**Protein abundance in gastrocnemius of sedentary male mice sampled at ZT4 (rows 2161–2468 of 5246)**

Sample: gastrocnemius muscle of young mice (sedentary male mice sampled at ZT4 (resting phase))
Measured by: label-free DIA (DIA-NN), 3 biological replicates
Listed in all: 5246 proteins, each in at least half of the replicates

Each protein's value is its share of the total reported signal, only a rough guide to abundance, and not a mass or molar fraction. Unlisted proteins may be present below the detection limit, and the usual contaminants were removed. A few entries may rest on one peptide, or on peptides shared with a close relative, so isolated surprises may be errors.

| rank | gene | description | abundance (ppm) |
| --- | --- | --- | --- |
| 2161 | Pcp4l1 | Purkinje cell protein 4-like protein 1 | 9.8 |
| 2162 | Lsm4 | U6 snRNA-associated Sm-like protein LSm4 | 9.8 |
| 2163 | Tbc1d4 | TBC1 domain family member 4 | 9.8 |
| 2164 | Bnip3 | BCL2/adenovirus E1B 19 kDa protein-interacting protein 3 | 9.8 |
| 2165 | Flot2 | Flotillin-2 | 9.8 |
| 2166 | Arpc5 | Actin-related protein 2/3 complex subunit 5 | 9.8 |
| 2167 | Ganc | Glucosidase, alpha; neutral C | 9.8 |
| 2168 | Bcam | Basal cell adhesion molecule | 9.8 |
| 2169 | Snrnp200 | U5 small nuclear ribonucleoprotein 200 kDa helicase | 9.7 |
| 2170 | Rab3a | Ras-related protein Rab-3A | 9.7 |
| 2171 | Ubqln4 | Ubiquilin-4 | 9.7 |
| 2172 | Myh14 | Myosin-14 | 9.7 |
| 2173 | Dffa | DNA fragmentation factor subunit alpha | 9.7 |
| 2174 | Thrap3 | Thyroid hormone receptor-associated protein 3 | 9.7 |
| 2175 | 2310061I04Rik | RIKEN cDNA 2310061I04 gene | 9.7 |
| 2176 | Gfer | FAD-linked sulfhydryl oxidase ALR | 9.7 |
| 2177 | Cd93 | Complement component C1q receptor | 9.7 |
| 2178 | Itfg1 | T-cell immunomodulatory protein | 9.7 |
| 2179 | Acad11 | Acyl-CoA dehydrogenase family member 11 | 9.7 |
| 2180 | Mrps27 | Small ribosomal subunit protein mS27 | 9.6 |
| 2181 | Nono | Non-POU domain-containing octamer-binding protein | 9.6 |
| 2182 | Nip7 | 60S ribosome subunit biogenesis protein NIP7 homolog | 9.6 |
| 2183 | Rufy1 | RUN and FYVE domain-containing protein 1 | 9.6 |
| 2184 | Magt1 | Dolichyl-diphosphooligosaccharide--protein glycosyltransferase subunit MAGT1 | 9.6 |
| 2185 | Fkbp5 | Peptidyl-prolyl cis-trans isomerase FKBP5 | 9.6 |
| 2186 | Stx4 | Syntaxin-4 | 9.6 |
| 2187 | Sync | Syncoilin | 9.6 |
| 2188 | Stx12 | Syntaxin-12 | 9.5 |
| 2189 | Gss | Glutathione synthetase | 9.5 |
| 2190 | Nxn | Nucleoredoxin | 9.5 |
| 2191 | Tubgcp2 | Gamma-tubulin complex component 2 | 9.5 |
| 2192 | Naa35 | N-alpha-acetyltransferase 35, NatC auxiliary subunit | 9.5 |
| 2193 | Cc2d1b | Coiled-coil and C2 domain-containing protein 1B | 9.4 |
| 2194 | Fyco1 | FYVE and coiled-coil domain-containing protein 1 | 9.4 |
| 2195 | Dcps | m7GpppX diphosphatase | 9.4 |
| 2196 | Mast4 | Microtubule-associated serine/threonine-protein kinase 4 | 9.4 |
| 2197 | Khsrp | Far upstream element-binding protein 2 | 9.4 |
| 2198 | Prpsap1 | Phosphoribosyl pyrophosphate synthetase-associated protein 1 | 9.4 |
| 2199 | Hmgn5 | High mobility group nucleosome-binding domain-containing protein 5 | 9.4 |
| 2200 | Psmb2 | Proteasome subunit beta type-2 | 9.4 |
| 2201 | Hrg | Histidine-rich glycoprotein | 9.4 |
| 2202 | Coa3 | Cytochrome c oxidase assembly factor 3 homolog, mitochondrial | 9.4 |
| 2203 | Snrpe | Small nuclear ribonucleoprotein E | 9.4 |
| 2204 | Rae1 | mRNA export factor | 9.3 |
| 2205 | Pfdn4 | Prefoldin subunit 4 | 9.3 |
| 2206 | Gfus | GDP-L-fucose synthase | 9.3 |
| 2207 | Pacsin2 | Protein kinase C and casein kinase substrate in neurons protein 2 | 9.3 |
| 2208 | Ntmt1 | N-terminal Xaa-Pro-Lys N-methyltransferase 1 | 9.3 |
| 2209 | Dpp7 | Dipeptidyl peptidase 2 | 9.3 |
| 2210 | Mtdh | Protein LYRIC | 9.3 |
| 2211 | Usp4 | Ubiquitin carboxyl-terminal hydrolase 4 | 9.3 |
| 2212 | Mreg | Melanoregulin | 9.3 |
| 2213 | Gorasp2 | Golgi reassembly-stacking protein 2 | 9.3 |
| 2214 | Dhx15 | ATP-dependent RNA helicase DHX15 | 9.2 |
| 2215 | S100a13 | Protein S100-A13 | 9.2 |
| 2216 | Iscu | Iron-sulfur cluster assembly enzyme ISCU | 9.2 |
| 2217 | Hnrnpr | Heterogeneous nuclear ribonucleoprotein Q | 9.2 |
| 2218 | Adrm1 | Proteasomal ubiquitin receptor ADRM1 | 9.2 |
| 2219 | Pdpk1 | 3-phosphoinositide-dependent protein kinase 1 | 9.2 |
| 2220 | Sorbs1 | Sorbin and SH3 domain containing 1 | 9.2 |
| 2221 | Prph | Peripherin | 9.2 |
| 2222 | Iba57 | Iron-sulfur cluster assembly factor IBA57, mitochondrial | 9.2 |
| 2223 | Tpk1 | Thiamine pyrophosphokinase 1 | 9.2 |
| 2224 | Stambp | STAM-binding protein | 9.2 |
| 2225 | Borcs5 | BLOC-1-related complex subunit 5 | 9.2 |
| 2226 | Uba2 | SUMO-activating enzyme subunit 2 | 9.2 |
| 2227 | Coa6 | Cytochrome c oxidase assembly factor 6 homolog | 9.2 |
| 2228 | Ldhd | Probable D-lactate dehydrogenase, mitochondrial | 9.2 |
| 2229 | Dnase1l1 | Deoxyribonuclease-1-like 1 | 9.2 |
| 2230 | Timm21 | Mitochondrial import inner membrane translocase subunit Tim21 | 9.2 |
| 2231 | Popdc1 | Popeye domain-containing protein 1 | 9.2 |
| 2232 | Stt3b | Dolichyl-diphosphooligosaccharide--protein glycosyltransferase subunit STT3B | 9.1 |
| 2233 | Maip1 | m-AAA protease-interacting protein 1, mitochondrial | 9.1 |
| 2234 | Cpox | Oxygen-dependent coproporphyrinogen-III oxidase, mitochondrial | 9.1 |
| 2235 | G3bp2 | Ras GTPase-activating protein-binding protein 2 | 9.1 |
| 2236 | Ace | Angiotensin-converting enzyme | 9.1 |
| 2237 | Chm | Rab proteins geranylgeranyltransferase component A 1 | 9.1 |
| 2238 | Atp2c1 | Calcium-transporting ATPase | 9.1 |
| 2239 | Aebp1 | Adipocyte enhancer-binding protein 1 | 9.1 |
| 2240 | Ube2v1 | Ubiquitin-conjugating enzyme E2 variant 1 | 9.1 |
| 2241 | Lbr | Delta(14)-sterol reductase LBR | 9.1 |
| 2242 | Pea15 | Astrocytic phosphoprotein PEA-15 | 9.1 |
| 2243 | Phykpl | 5-phosphohydroxy-L-lysine phospho-lyase | 9 |
| 2244 | Dip2c | Dip2c protein | 9 |
| 2245 | Atp13a1 | Endoplasmic reticulum transmembrane helix translocase | 9 |
| 2246 | Kbtbd13 | Kelch repeat and BTB domain-containing protein 13 | 9 |
| 2247 | Mtif2 | Translation initiation factor IF-2, mitochondrial | 9 |
| 2248 | Steap4 | Metalloreductase STEAP4 | 9 |
| 2249 | Gstm4 | Glutathione S-transferase Mu 4 | 9 |
| 2250 | Clec3b | Tetranectin | 9 |
| 2251 | Gmppb | Mannose-1-phosphate guanylyltransferase catalytic subunit beta | 9 |
| 2252 | QNG1 | Queuosine 5'-phosphate N-glycosylase/hydrolase | 9 |
| 2253 | Mrpl15 | Large ribosomal subunit protein uL15m | 8.9 |
| 2254 | Usp45 | Ubiquitin carboxyl-terminal hydrolase 45 | 8.9 |
| 2255 | Sbf1 | Myotubularin-related protein 5 | 8.9 |
| 2256 | Tbcb | Tubulin-folding cofactor B | 8.9 |
| 2257 | Oga | Protein O-GlcNAcase | 8.9 |
| 2258 | Sub1 | Activated RNA polymerase II transcriptional coactivator p15 | 8.9 |
| 2259 | Ppp2r5b | Serine/threonine-protein phosphatase 2A 56 kDa regulatory subunit beta isoform | 8.9 |
| 2260 | Tjp1 | Zona occludens protein 1 | 8.9 |
| 2261 | Ttc38 | Tetratricopeptide repeat protein 38 | 8.9 |
| 2262 | Oard1 | ADP-ribose glycohydrolase OARD1 | 8.9 |
| 2263 | Dgat1 | Diacylglycerol O-acyltransferase 1 | 8.9 |
| 2264 | Dcaf8 | DDB1- and CUL4-associated factor 8 | 8.9 |
| 2265 | Gpam | Glycerol-3-phosphate acyltransferase 1, mitochondrial | 8.9 |
| 2266 | Tbcel | Tubulin-specific chaperone cofactor E-like protein | 8.8 |
| 2267 | Hspa14 | Heat shock 70 kDa protein 14 | 8.8 |
| 2268 | Vamp5 | Vesicle-associated membrane protein 5 | 8.8 |
| 2269 | Lrrc39 | Leucine-rich repeat-containing protein 39 | 8.8 |
| 2270 | Abcb10 | ATP-binding cassette sub-family B member 10, mitochondrial | 8.8 |
| 2271 | Sri | Sorcin | 8.8 |
| 2272 | Slc25a13 | Electrogenic aspartate/glutamate antiporter SLC25A13, mitochondrial | 8.8 |
| 2273 | Clpp | ATP-dependent Clp protease proteolytic subunit, mitochondrial | 8.8 |
| 2274 | Drg1 | Developmentally-regulated GTP-binding protein 1 | 8.8 |
| 2275 | Zng1 | Zinc-regulated GTPase metalloprotein activator 1 | 8.8 |
| 2276 | Trmt112 | Multifunctional methyltransferase subunit TRM112-like protein | 8.8 |
| 2277 | Dmac2l | ATP synthase subunit s, mitochondrial | 8.8 |
| 2278 | Nif3l1 | NIF3-like protein 1 | 8.8 |
| 2279 | Abcf3 | ATP-binding cassette sub-family F member 3 | 8.8 |
| 2280 | Slc35b1 | Solute carrier family 35 member B1 | 8.8 |
| 2281 | Klhl33 | Kelch-like 33 | 8.8 |
| 2282 | Pdcd10 | Programmed cell death protein 10 | 8.7 |
| 2283 | Gclm | Glutamate--cysteine ligase regulatory subunit | 8.7 |
| 2284 | Mcts2 | Malignant T-cell-amplified sequence 2 | 8.7 |
| 2285 | Tnmd | Tenomodulin | 8.7 |
| 2286 | Lyn | Tyrosine-protein kinase | 8.7 |
| 2287 | Ppm1f | Protein phosphatase 1F | 8.7 |
| 2288 | Colgalt1 | Procollagen galactosyltransferase 1 | 8.7 |
| 2289 | Arhgdib | Rho GDP-dissociation inhibitor 2 | 8.7 |
| 2290 | Cap1 | Adenylyl cyclase-associated protein 1 | 8.7 |
| 2291 | Safb | Scaffold attachment factor B1 | 8.7 |
| 2292 | Apoe | Apolipoprotein E | 8.7 |
| 2293 | Emc3 | ER membrane protein complex subunit 3 | 8.7 |
| 2294 | Camk1 | Calcium/calmodulin-dependent protein kinase type 1 | 8.6 |
| 2295 | Trim16 | Tripartite motif-containing protein 16 | 8.6 |
| 2296 | Trappc3 | Trafficking protein particle complex subunit 3 | 8.6 |
| 2297 | St3gal6 | Type 2 lactosamine alpha-2,3-sialyltransferase | 8.6 |
| 2298 | Golga3 | Golgin A3 | 8.6 |
| 2299 | Rcc1 | Regulator of chromosome condensation | 8.6 |
| 2300 | Ireb2 | Iron-responsive element-binding protein 2 | 8.6 |
| 2301 | Mrps22 | Small ribosomal subunit protein mS22 | 8.6 |
| 2302 | Podxl | Podocalyxin | 8.6 |
| 2303 | Fubp3 | Far upstream element (FUSE) binding protein 3 | 8.5 |
| 2304 | Cacybp | Calcyclin-binding protein | 8.5 |
| 2305 | Akt2 | RAC-beta serine/threonine-protein kinase | 8.5 |
| 2306 | Mrpl9 | Large ribosomal subunit protein bL9m | 8.5 |
| 2307 | Zyg11b | Protein zyg-11 homolog B | 8.5 |
| 2308 | Rpe | Ribulose-phosphate 3-epimerase | 8.5 |
| 2309 | Etfrf1 | Electron transfer flavoprotein regulatory factor 1 | 8.5 |
| 2310 | Fmo2 | Dimethylaniline monooxygenase [N-oxide-forming] 2 | 8.5 |
| 2311 | Snrpb/Snrpn | Small nuclear ribonucleoprotein-associated protein B | 8.5 |
| 2312 | Pfdn1 | Prefoldin subunit 1 | 8.5 |
| 2313 | Ube2r2 | Ubiquitin-conjugating enzyme E2 R2 | 8.5 |
| 2314 | Rbm25 | RNA-binding protein 25 | 8.5 |
| 2315 | Arhgef12 | Rho guanine nucleotide exchange factor 12 | 8.5 |
| 2316 | Psmb1 | Proteasome subunit beta type-1 | 8.5 |
| 2317 | Ube2i | SUMO-conjugating enzyme UBC9 | 8.5 |
| 2318 | Rnf114 | E3 ubiquitin-protein ligase RNF114 | 8.5 |
| 2319 | Pitpnb | Phosphatidylinositol transfer protein beta isoform | 8.5 |
| 2320 | Gbf1 | Golgi-specific brefeldin A-resistance guanine nucleotide exchange factor 1 | 8.5 |
| 2321 | Eif2b3 | Translation initiation factor eIF2B subunit gamma | 8.5 |
| 2322 | Gaa | Lysosomal alpha-glucosidase | 8.5 |
| 2323 | Nop56 | Nucleolar protein 56 | 8.4 |
| 2324 | Agk | Acylglycerol kinase, mitochondrial | 8.4 |
| 2325 | Itgb1bp2 | Integrin beta-1-binding protein 2 | 8.4 |
| 2326 | Tbrg4 | FAST kinase domain-containing protein 4 | 8.4 |
| 2327 | Chp1 | Calcineurin B homologous protein 1 | 8.4 |
| 2328 | Eif1ax | Eukaryotic translation initiation factor 1A, X-chromosomal | 8.4 |
| 2329 | Tmx2 | Thioredoxin-related transmembrane protein 2 | 8.4 |
| 2330 | Smim13 | Small integral membrane protein 13 | 8.4 |
| 2331 | Gripap1 | GRIP1 associated protein 1 | 8.4 |
| 2332 | Gda | Guanine deaminase | 8.4 |
| 2333 | Ggact | Gamma-glutamylaminecyclotransferase | 8.4 |
| 2334 | Cbr3 | Carbonyl reductase [NADPH] 3 | 8.4 |
| 2335 | Rock2 | Rho-associated protein kinase | 8.4 |
| 2336 | Ndufaf3 | NADH dehydrogenase [ubiquinone] 1 alpha subcomplex assembly factor 3 | 8.4 |
| 2337 | Mtfr1l | Mitochondrial fission regulator 1-like | 8.4 |
| 2338 | Galt | Galactose-1-phosphate uridylyltransferase | 8.4 |
| 2339 | Cbx3 | Chromobox protein homolog 3 | 8.4 |
| 2340 | Tmbim6 | Bax inhibitor 1 | 8.4 |
| 2341 | Pip4k2b | Phosphatidylinositol 5-phosphate 4-kinase type-2 beta | 8.3 |
| 2342 | Tbc1d17 | TBC1 domain family member 17 | 8.3 |
| 2343 | Mrpl11 | Large ribosomal subunit protein uL11m | 8.3 |
| 2344 | Tspo | Translocator protein | 8.3 |
| 2345 | Atp5if1 | ATPase inhibitor, mitochondrial | 8.3 |
| 2346 | Emd | Emerin | 8.3 |
| 2347 | Pdia4 | Protein disulfide-isomerase A4 | 8.3 |
| 2348 | Hp1bp3 | Heterochromatin protein 1-binding protein 3 | 8.3 |
| 2349 | Msrb2 | Methionine-R-sulfoxide reductase B2, mitochondrial | 8.3 |
| 2350 | Dguok | Deoxyguanosine kinase, mitochondrial | 8.2 |
| 2351 | Adcy9 | Adenylate cyclase type 9 | 8.2 |
| 2352 | Nt5c | 5'(3')-deoxyribonucleotidase, cytosolic type | 8.2 |
| 2353 | Usp10 | Ubiquitin carboxyl-terminal hydrolase 10 | 8.2 |
| 2354 | Purb | Transcriptional regulator protein Pur-beta | 8.2 |
| 2355 | Smap | Small acidic protein | 8.2 |
| 2356 | Ddx46 | Probable ATP-dependent RNA helicase DDX46 | 8.2 |
| 2357 | Bola3 | BolA-like protein 3 | 8.2 |
| 2358 | Vps26b | Vacuolar protein sorting-associated protein 26B | 8.2 |
| 2359 | Clcn1 | Chloride channel protein 1 | 8.2 |
| 2360 | Srp54 | Signal recognition particle subunit SRP54 | 8.2 |
| 2361 | Srp9 | Signal recognition particle 9 kDa protein | 8.2 |
| 2362 | Ubl4a | Ubiquitin-like protein 4A | 8.2 |
| 2363 | Rpa3 | Replication protein A 14 kDa subunit | 8.2 |
| 2364 | Cmc2 | COX assembly mitochondrial protein 2 homolog | 8.2 |
| 2365 | Vkorc1 | Vitamin K epoxide reductase complex subunit 1 | 8.2 |
| 2366 | Rps6kb2 | Ribosomal protein S6 kinase beta-2 | 8.2 |
| 2367 | Armc6 | Armadillo repeat-containing protein 6 | 8.2 |
| 2368 | Arfgap2 | ADP-ribosylation factor GTPase-activating protein 2 | 8.2 |
| 2369 | Clic1 | Chloride intracellular channel protein 1 | 8.2 |
| 2370 | Zc3h15 | Zinc finger CCCH domain-containing protein 15 | 8.1 |
| 2371 | Klkb1 | Plasma kallikrein | 8.1 |
| 2372 | Otud7b | OTU domain-containing protein 7B | 8.1 |
| 2373 | Fbln5 | Fibulin-5 | 8.1 |
| 2374 | Ighg3 | Immunoglobulin heavy constant gamma 3 | 8.1 |
| 2375 | Mgll | Monoglyceride lipase | 8.1 |
| 2376 | Nup62 | Nuclear pore glycoprotein p62 | 8.1 |
| 2377 | Afm | Afamin | 8.1 |
| 2378 | C7 | Complement component C7 | 8.1 |
| 2379 | Stx7 | Syntaxin-7 | 8.1 |
| 2380 | Myl10 | Myosin regulatory light chain 10 | 8.1 |
| 2381 | Naprt | Nicotinate phosphoribosyltransferase | 8 |
| 2382 | Guk1 | Guanylate kinase | 8 |
| 2383 | Pin4 | Peptidyl-prolyl cis-trans isomerase NIMA-interacting 4 | 8 |
| 2384 | Chmp1b1 | Charged multivesicular body protein 1B1 | 8 |
| 2385 | Hk1 | hexokinase | 8 |
| 2386 | Ifitm3 | Interferon-induced transmembrane protein 3 | 8 |
| 2387 | Dnajc25 | DnaJ homolog subfamily C member 25 | 8 |
| 2388 | Erap1 | Endoplasmic reticulum aminopeptidase 1 | 8 |
| 2389 | Glg1 | Golgi apparatus protein 1 | 8 |
| 2390 | Ccdc124 | Coiled-coil domain-containing protein 124 | 8 |
| 2391 | Psme4 | Proteasome activator complex subunit 4 | 8 |
| 2392 | Inppl1 | Phosphatidylinositol 3,4,5-trisphosphate 5-phosphatase 2 | 8 |
| 2393 | Dkc1 | H/ACA ribonucleoprotein complex subunit DKC1 | 8 |
| 2394 | Dap3 | Small ribosomal subunit protein mS29 | 8 |
| 2395 | G6pc3 | Glucose-6-phosphatase 3 | 8 |
| 2396 | Furin | Furin | 7.9 |
| 2397 | Gimap4 | GTPase IMAP family member 4 | 7.9 |
| 2398 | Ero1a | ERO1-like protein alpha | 7.9 |
| 2399 | Dnajb11 | DnaJ homolog subfamily B member 11 | 7.9 |
| 2400 | Pelo | Protein pelota homolog | 7.9 |
| 2401 | Ddx21 | Nucleolar RNA helicase 2 | 7.9 |
| 2402 | Por | NADPH--cytochrome P450 reductase | 7.9 |
| 2403 | Ccdc127 | Coiled-coil domain-containing protein 127 | 7.9 |
| 2404 | Tbc1d15 | TBC1 domain family member 15 | 7.9 |
| 2405 | Vwf | von Willebrand factor | 7.9 |
| 2406 | Man2c1 | Alpha-mannosidase 2C1 | 7.9 |
| 2407 | Rap1gds1 | Rap1 GTPase-GDP dissociation stimulator 1 | 7.8 |
| 2408 | Ttll12 | Tubulin--tyrosine ligase-like protein 12 | 7.8 |
| 2409 | Scpep1 | Retinoid-inducible serine carboxypeptidase | 7.8 |
| 2410 | Cnp | 2',3'-cyclic-nucleotide 3'-phosphodiesterase | 7.8 |
| 2411 | Lrrfip1 | Leucine rich repeat (in FLII) interacting protein 1 | 7.8 |
| 2412 | Nudt4 | Diphosphoinositol polyphosphate phosphohydrolase 2 | 7.8 |
| 2413 | Ciapin1 | Anamorsin | 7.8 |
| 2414 | Higd1a | HIG1 domain family member 1A, mitochondrial | 7.8 |
| 2415 | Aars2 | Alanine--tRNA ligase, mitochondrial | 7.8 |
| 2416 | Ubr1 | E3 ubiquitin-protein ligase UBR1 | 7.8 |
| 2417 | Serpine2 | Glia-derived nexin | 7.8 |
| 2418 | Slc16a1 | Monocarboxylate transporter 1 | 7.8 |
| 2419 | Golt1b | Vesicle transport protein GOT1B | 7.8 |
| 2420 | Eps15l1 | Epidermal growth factor receptor substrate 15-like 1 | 7.7 |
| 2421 | Abhd14b | Putative protein-lysine deacylase ABHD14B | 7.7 |
| 2422 | Epb41l2 | Band 4.1-like protein 2 | 7.7 |
| 2423 | Ppp4c | Serine/threonine-protein phosphatase 4 catalytic subunit | 7.7 |
| 2424 | Hnrnph2 | Heterogeneous nuclear ribonucleoprotein H2 | 7.7 |
| 2425 | Snap23 | Synaptosomal-associated protein | 7.7 |
| 2426 | Naa10 | N-alpha-acetyltransferase 10 | 7.7 |
| 2427 | Pck2 | Phosphoenolpyruvate carboxykinase [GTP], mitochondrial | 7.7 |
| 2428 | Abcg2 | Broad substrate specificity ATP-binding cassette transporter ABCG2 | 7.7 |
| 2429 | Sh3bgrl3 | SH3 domain-binding glutamic acid-rich-like protein 3 | 7.7 |
| 2430 | Uaca | Uveal autoantigen with coiled-coil domains and ankyrin repeats | 7.7 |
| 2431 | Tmem182 | Transmembrane protein 182 | 7.7 |
| 2432 | Mrpl53 | Large ribosomal subunit protein mL53 | 7.7 |
| 2433 | Brox | BRO1 domain-containing protein BROX | 7.7 |
| 2434 | Cygb | Cytoglobin | 7.7 |
| 2435 | Lamtor1 | Ragulator complex protein LAMTOR1 | 7.7 |
| 2436 | Syngr1 | Synaptogyrin-1 | 7.6 |
| 2437 | Copg2 | Coatomer subunit gamma-2 | 7.6 |
| 2438 | Oxnad1 | Oxidoreductase NAD-binding domain-containing protein 1 | 7.6 |
| 2439 | Mrtfb | Myocardin-related transcription factor B | 7.6 |
| 2440 | Cd151 | CD151 antigen | 7.6 |
| 2441 | Orm1 | Alpha-1-acid glycoprotein 1 | 7.6 |
| 2442 | Adck5 | AarF domain containing kinase 5 | 7.6 |
| 2443 | Plaat3 | Phospholipase A and acyltransferase 3 | 7.6 |
| 2444 | Tmem256 | Transmembrane protein 256 | 7.6 |
| 2445 | Ghitm | Growth hormone-inducible transmembrane protein | 7.6 |
| 2446 | Spcs2 | Signal peptidase complex subunit 2 | 7.6 |
| 2447 | Abhd12 | Lysophosphatidylserine lipase ABHD12 | 7.6 |
| 2448 | Nrbp1 | Nuclear receptor-binding protein | 7.6 |
| 2449 | Pigt | GPI-anchor transamidase component PIGT | 7.6 |
| 2450 | Stk24 | Serine/threonine-protein kinase 24 | 7.6 |
| 2451 | Fbl | rRNA 2'-O-methyltransferase fibrillarin | 7.6 |
| 2452 | Lsm8 | U6 snRNA-associated Sm-like protein LSm8 | 7.6 |
| 2453 | Gosr2 | Golgi SNAP receptor complex member 2 | 7.6 |
| 2454 | Cpq | Carboxypeptidase Q | 7.6 |
| 2455 | Dpp9 | Dipeptidyl peptidase 9 | 7.6 |
| 2456 | Yars2 | Tyrosine--tRNA ligase, mitochondrial | 7.6 |
| 2457 | Ccdc91 | Coiled-coil domain-containing protein 91 | 7.6 |
| 2458 | Ppil1 | Peptidyl-prolyl cis-trans isomerase-like 1 | 7.6 |
| 2459 | Scarb2 | Lysosome membrane protein 2 | 7.5 |
| 2460 | Fkbp9 | Peptidyl-prolyl cis-trans isomerase FKBP9 | 7.5 |
| 2461 | Niban1 | Protein Niban 1 | 7.5 |
| 2462 | Umps | Uridine 5'-monophosphate synthase | 7.5 |
| 2463 | Igtp | Immunity-related GTPase family M protein 3 | 7.5 |
| 2464 | Fn1 | Fibronectin | 7.5 |
| 2465 | Ctsa | Lysosomal protective protein | 7.5 |
| 2466 | Arf6 | ADP-ribosylation factor 6 | 7.5 |
| 2467 | Mad2l1bp | MAD2L1-binding protein | 7.5 |
| 2468 | Spg7 | Mitochondrial inner membrane m-AAA protease component paraplegin | 7.5 |